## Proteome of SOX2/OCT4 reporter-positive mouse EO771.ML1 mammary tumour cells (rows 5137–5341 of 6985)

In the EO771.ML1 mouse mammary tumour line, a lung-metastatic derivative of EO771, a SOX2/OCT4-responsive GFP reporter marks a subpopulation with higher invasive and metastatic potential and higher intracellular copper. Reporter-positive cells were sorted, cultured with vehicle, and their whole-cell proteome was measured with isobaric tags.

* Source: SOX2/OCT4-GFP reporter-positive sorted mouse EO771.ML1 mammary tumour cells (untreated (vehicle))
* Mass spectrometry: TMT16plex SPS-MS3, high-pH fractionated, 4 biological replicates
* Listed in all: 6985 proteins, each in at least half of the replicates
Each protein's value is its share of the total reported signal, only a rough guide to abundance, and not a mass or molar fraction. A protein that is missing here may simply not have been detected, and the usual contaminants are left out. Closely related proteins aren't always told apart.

5137. Hspa1l Heat shock 70 kDa protein 1-like: 33 ppm
5138. Commd10 COMM domain-containing protein 10: 33 ppm
5139. Rab24 Ras-related protein Rab-24: 33 ppm
5140. Slc38a7 Putative sodium-coupled neutral amino acid transporter 7: 33 ppm
5141. AI314976 Macro domain-containing protein: 33 ppm
5142. Dcbld2 Discoidin, CUB and LCCL domain-containing protein 2: 33 ppm
5143. Zfp948 Zinc finger protein 948: 32 ppm
5144. Thap12 52 kDa repressor of the inhibitor of the protein kinase: 32 ppm
5145. Fgfr1op2 FGFR1 oncogene partner 2 homolog: 32 ppm
5146. Ap1ar AP1AR: 32 ppm
5147. Disp2 Protein dispatched homolog 2: 32 ppm
5148. Zfp91 E3 ubiquitin-protein ligase ZFP91: 32 ppm
5149. Spice1 Spindle and centriole-associated protein 1: 32 ppm
5150. Zkscan1 Zinc finger protein with KRAB and SCAN domains 1: 32 ppm
5151. Aktip Aktip protein: 32 ppm
5152. Txndc17 Thioredoxin domain-containing protein 17: 32 ppm
5153. Rbm20 RNA-binding protein 20: 32 ppm
5154. Trir Telomerase RNA component interacting RNase: 32 ppm
5155. Wdr83 WD repeat domain-containing protein 83: 32 ppm
5156. 2310011J03Rik UPF0449 protein C19orf25 homolog: 32 ppm
5157. Rab6b RAB6B, member RAS oncogene family: 32 ppm
5158. Sac3d1 SAC3 domain containing 1, isoform CRA_c: 32 ppm
5159. Plp2 Proteolipid protein 2: 32 ppm
5160. Nedd8 Ubiquitin-like protein NEDD8: 32 ppm
5161. Jagn1 Protein jagunal homolog 1: 32 ppm
5162. Rara Uncharacterized protein: 32 ppm
5163. Raet1d Retinoic acid early-inducible protein 1-delta: 32 ppm
5164. Nrbf2 Nuclear receptor-binding factor 2: 32 ppm
5165. Slbp MCG16335, isoform CRA_b: 32 ppm
5166. Stambp MPN domain-containing protein: 32 ppm
5167. Copz2 Coatomer subunit zeta-2: 32 ppm
5168. Ntmt1 N-terminal Xaa-Pro-Lys N-methyltransferase 1: 32 ppm
5169. Ears2 Nondiscriminating glutamyl-tRNA synthetase EARS2, mitochondrial: 32 ppm
5170. Pald1 cDNA sequence X99384: 32 ppm
5171. Paip1 Polyadenylate-binding protein-interacting protein 1: 32 ppm
5172. Mtrr Methionine synthase reductase: 32 ppm
5173. Ap1s1 AP-1 complex subunit sigma-1A: 32 ppm
5174. Pycr1 Pyrroline-5-carboxylate reductase 1, mitochondrial: 32 ppm
5175. Dtnb Dystrobrevin beta: 32 ppm
5176. Atr Serine/threonine-protein kinase ATR: 32 ppm
5177. Atg4b Cysteine protease: 32 ppm
5178. Avl9 Late secretory pathway protein AVL9 homolog: 32 ppm
5179. Tram2 Translocating chain-associated membrane protein 2: 32 ppm
5180. Mknk1 MAP kinase-interacting serine/threonine kinase 1, isoform CRA_b: 32 ppm
5181. Mettl2 tRNA N(3)-cytidine methyltransferase METTL2: 32 ppm
5182. Fbxl8 F-box/LRR-repeat protein 8: 32 ppm
5183. Cep110 Cep110 protein: 32 ppm
5184. Dusp12 Dual specificity protein phosphatase 12: 32 ppm
5185. Ash1l Histone-lysine N-methyltransferase ASH1L: 32 ppm
5186. Ralbp1 RalA-binding protein 1: 32 ppm
5187. Trim59 Tripartite motif-containing protein 59: 32 ppm
5188. Trafd1 TRAF-type zinc finger domain-containing protein 1: 32 ppm
5189. Bloc1s1 Biogenesis of lysosome-related organelles complex 1 subunit 1: 32 ppm
5190. Mrpl50 Large ribosomal subunit protein mL50: 32 ppm
5191. Csnk1g1 Casein kinase I isoform gamma-1: 32 ppm
5192. Spout1 28S rRNA (uridine-N(3))-methyltransferase: 32 ppm
5193. C2cd2l Phospholipid transfer protein C2CD2L: 32 ppm
5194. Osbpl2 Oxysterol-binding protein: 32 ppm
5195. Krit1 Krev interaction trapped protein 1: 32 ppm
5196. Ado 2-aminoethanethiol dioxygenase: 32 ppm
5197. Isg15 G1p2 protein: 32 ppm
5198. Lrrk1 Leucine-rich repeat serine/threonine-protein kinase 1: 31 ppm
5199. Hdhd3 Haloacid dehalogenase-like hydrolase domain-containing protein 3: 31 ppm
5200. Hgsnat Heparan-alpha-glucosaminide N-acetyltransferase: 31 ppm
5201. Pla2g7 Platelet-activating factor acetylhydrolase: 31 ppm
5202. Necap1 NECAP endocytosis associated 1: 31 ppm
5203. Taok3 Serine/threonine-protein kinase TAO3: 31 ppm
5204. Rbms3 RNA-binding motif, single-stranded-interacting protein 3: 31 ppm
5205. Ugt1a7 UDP-glucuronosyltransferase 1A7: 31 ppm
5206. Zmat3 Zinc finger matrin type 3: 31 ppm
5207. Chd9 Chromodomain-helicase-DNA-binding protein 9: 31 ppm
5208. Slc6a9 Sodium- and chloride-dependent glycine transporter 1: 31 ppm
5209. Inpp5j Phosphatidylinositol 4,5-bisphosphate 5-phosphatase A: 31 ppm
5210. Man1a1 Mannosyl-oligosaccharide 1,2-alpha-mannosidase IA: 31 ppm
5211. Dag1 Peptidase S72 domain-containing protein: 31 ppm
5212. Gfm2 Ribosome-releasing factor 2, mitochondrial: 31 ppm
5213. Ccdc77 Coiled-coil domain-containing protein 77: 31 ppm
5214. Cep97 Centrosomal protein of 97 kDa: 31 ppm
5215. Bloc1s5 Biogenesis of lysosome-related organelles complex 1 subunit 5: 31 ppm
5216. Cops8 COP9 signalosome complex subunit 8: 31 ppm
5217. Inpp5b Type II inositol 1,4,5-trisphosphate 5-phosphatase: 31 ppm
5218. Slc29a1 Uncharacterized protein: 31 ppm
5219. Rpl22l1 MCG16976, isoform CRA_c: 31 ppm
5220. Ankrd39 Ankyrin repeat domain 39: 31 ppm
5221. Cks1b Cyclin-dependent kinases regulatory subunit 1: 31 ppm
5222. Dagla Dagla protein: 31 ppm
5223. Gse1 Genetic suppressor element 1: 31 ppm
5224. Ctbp2 Uncharacterized protein: 31 ppm
5225. Ubl4 Housekeeping protein DXS254E: 31 ppm
5226. Ddt D-dopachrome tautomerase: 31 ppm
5227. Mrps16 Small ribosomal subunit protein bS16m: 31 ppm
5228. Nit1 Deaminated glutathione amidase: 31 ppm
5229. Mrpl23 39S ribosomal protein L23, mitochondrial: 31 ppm
5230. Eif4e2 Eukaryotic translation initiation factor 4E type 2: 31 ppm
5231. Ankrd50 Ankyrin repeat domain 50: 31 ppm
5232. Dom3z DOM-3 homolog Z (C. elegans), isoform CRA_a: 31 ppm
5233. Micos13 MICOS complex subunit MIC13: 31 ppm
5234. Rel Proto-oncogene c-Rel: 31 ppm
5235. Ftsj1 tRNA (cytidine(32)/guanosine(34)-2'-O)-methyltransferase: 31 ppm
5236. Ifrd2 Interferon-related developmental regulator 2: 31 ppm
5237. D17H6S56E-5 Envelope protein: 31 ppm
5238. 4732418C07Rik EF-hand domain-containing protein: 31 ppm
5239. Antxr2 Anthrax toxin receptor: 31 ppm
5240. Atpif1 ATPase inhibitory factor 1: 31 ppm
5241. Arid5b AT-rich interactive domain-containing protein 5B: 31 ppm
5242. Dip2c Disco-interacting protein 2 homolog C: 31 ppm
5243. Nt5e 5' nucleotidase, ecto: 31 ppm
5244. Scrn3 Secernin-3: 31 ppm
5245. Dpcd Protein DPCD: 31 ppm
5246. G6pc3 Glucose-6-phosphatase 3: 31 ppm
5247. Runx2 Runt-related transcription factor 2: 31 ppm
5248. Fxn Fxn protein: 31 ppm
5249. Pip5k1a Phosphatidylinositol 4-phosphate 5-kinase type-1 alpha: 31 ppm
5250. Card6 CARD domain-containing protein: 31 ppm
5251. Sp2 Transcription factor Sp2: 31 ppm
5252. Fads2 Acyl-CoA 6-desaturase: 31 ppm
5253. Fam120c Constitutive coactivator of PPAR-gamma-like protein 2: 31 ppm
5254. Reep3 Receptor expression-enhancing protein 3: 31 ppm
5255. Rfxap Regulatory factor X-associated protein, isoform CRA_a: 31 ppm
5256. Nr2c2ap Nuclear receptor 2C2-associated protein: 30 ppm
5257. Mcfd2 Multiple coagulation factor deficiency 2 isoform 1: 30 ppm
5258. Them6 Protein THEM6: 30 ppm
5259. Kif13a Kinesin-like protein KIF13A: 30 ppm
5260. Pear1 Platelet endothelial aggregation receptor 1: 30 ppm
5261. Pfdn4 Prefoldin subunit 4: 30 ppm
5262. Cgrrf1 Cell growth regulator with RING finger domain protein 1: 30 ppm
5263. Alas1 5-aminolevulinate synthase: 30 ppm
5264. Il6ra Interleukin-6 receptor subunit alpha: 30 ppm
5265. Wdtc1 Wdtc1 protein: 30 ppm
5266. Dusp4 Dual specificity protein phosphatase 4: 30 ppm
5267. Tspan9 Tetraspanin-9: 30 ppm
5268. Serinc3 Uncharacterized protein: 30 ppm
5269. Cep44 Centrosomal protein of 44 kDa: 30 ppm
5270. Poglut3 Protein O-glucosyltransferase 3: 30 ppm
5271. Klc4 Kinesin light chain 4: 30 ppm
5272. Eif2d Eukaryotic translation initiation factor 2D: 30 ppm
5273. Fam160a2 FTS and Hook-interacting protein: 30 ppm
5274. Pdss1 All trans-polyprenyl-diphosphate synthase PDSS1: 30 ppm
5275. Vsig10 V-set and immunoglobulin domain-containing protein 10: 30 ppm
5276. Mafk V-maf musculoaponeurotic fibrosarcoma oncogene family, protein K (Avian): 30 ppm
5277. Ndor1 NADPH-dependent diflavin oxidoreductase 1: 30 ppm
5278. Tdrd3 Tudor domain-containing protein 3: 30 ppm
5279. Mcts2 Malignant T-cell-amplified sequence 2: 30 ppm
5280. Crls1 Cardiolipin synthase (CMP-forming): 30 ppm
5281. Alms1 Alstrom syndrome protein 1 homolog: 30 ppm
5282. Ets1 Ets1 protein: 30 ppm
5283. Klrg2 Killer cell lectin-like receptor subfamily G member 2: 30 ppm
5284. Slc30a5 Zinc transporter 5: 30 ppm
5285. Pex16 Peroxisomal membrane protein PEX16: 30 ppm
5286. Tbc1d10b TBC1 domain family member 10B: 30 ppm
5287. Rps26 40S ribosomal protein S26: 30 ppm
5288. Tada3 Transcriptional adapter 3: 30 ppm
5289. Lipg PLAT domain-containing protein: 30 ppm
5290. Rchy1 RING finger and CHY zinc finger domain-containing protein 1: 30 ppm
5291. Rin3 Ras and Rab interactor 3: 30 ppm
5292. Fbn1 Mutant fibrillin-1: 30 ppm
5293. Hmces Abasic site processing protein HMCES: 30 ppm
5294. Emc10 ER membrane protein complex subunit 10: 30 ppm
5295. Mrpl17 Large ribosomal subunit protein bL17m: 30 ppm
5296. Ythdc1 YTH domain-containing protein 1: 30 ppm
5297. Zfp593 C2H2-type domain-containing protein: 30 ppm
5298. Dsn1 Kinetochore-associated protein DSN1 homolog: 30 ppm
5299. Hacd3 Very-long-chain (3R)-3-hydroxyacyl-CoA dehydratase 3: 30 ppm
5300. Inpp5f Phosphatidylinositide phosphatase SAC2: 30 ppm
5301. Map4k3 Mitogen-activated protein kinase kinase kinase kinase 3: 30 ppm
5302. Golm1 Golgi membrane protein 1: 30 ppm
5303. Pank2 Pantothenate kinase 2, mitochondrial: 29 ppm
5304. Gm3839 Glyceraldehyde-3-phosphate dehydrogenase: 29 ppm
5305. Rida 2-iminobutanoate/2-iminopropanoate deaminase: 29 ppm
5306. Ssfa2 Protein ITPRID2: 29 ppm
5307. Stard13 StAR-related lipid transfer protein 13: 29 ppm
5308. Zfpm1 Zinc finger protein ZFPM1: 29 ppm
5309. Pten Mitochondrial PTENalpha: 29 ppm
5310. Arsa Arylsulfatase A: 29 ppm
5311. L3mbtl2 FCS-type domain-containing protein: 29 ppm
5312. Gstt3 Glutathione S-transferase theta-3: 29 ppm
5313. Tpk1 Thiamine pyrophosphokinase 1: 29 ppm
5314. Cic Protein capicua homolog: 29 ppm
5315. Aqp1 Aquaporin-1: 29 ppm
5316. Snapin SNARE-associated protein Snapin: 29 ppm
5317. Sc5d Lathosterol oxidase: 29 ppm
5318. Coa8 Cytochrome c oxidase assembly factor 8: 29 ppm
5319. Rwdd4 RWD domain-containing protein 4: 29 ppm
5320. Fam172a Cotranscriptional regulator FAM172A: 29 ppm
5321. Dpy19l1 Protein C-mannosyl-transferase DPY19L1: 29 ppm
5322. Mis12 Protein MIS12 homolog: 29 ppm
5323. Loh12cr1 BLOC-1-related complex subunit 5: 29 ppm
5324. Spin1 Uncharacterized protein: 29 ppm
5325. Faap100 Fanconi anemia core complex-associated protein 100: 29 ppm
5326. Gng12 Guanine nucleotide-binding protein subunit gamma: 29 ppm
5327. Ppil1 Peptidyl-prolyl cis-trans isomerase: 29 ppm
5328. Snx30 Sorting nexin-30: 29 ppm
5329. Pcyox1l Prenylcysteine oxidase 1-like: 29 ppm
5330. Zfp219 Zfp219 protein: 29 ppm
5331. Ppp2r5c Serine/threonine-protein phosphatase 2A 56 kDa regulatory subunit gamma isoform: 29 ppm
5332. Timm10 Mitochondrial import inner membrane translocase subunit Tim10: 29 ppm
5333. Ccny Cyclin-Y: 29 ppm
5334. Ptcd2 Pentatricopeptide repeat-containing protein 2, mitochondrial: 29 ppm
5335. Cisd3 Cisd3 protein: 29 ppm
5336. Elfn2 Protein phosphatase 1 regulatory subunit 29: 29 ppm
5337. Btbd1 BTB (POZ) domain containing 1: 29 ppm
5338. Mindy1 Ubiquitin carboxyl-terminal hydrolase MINDY-1: 29 ppm
5339. Jmy Junction-mediating and -regulatory protein: 29 ppm
5340. Stk25 Serine/threonine-protein kinase 25: 29 ppm
5341. Naip2 Neuronal apoptosis inhibitory protein 2: 29 ppm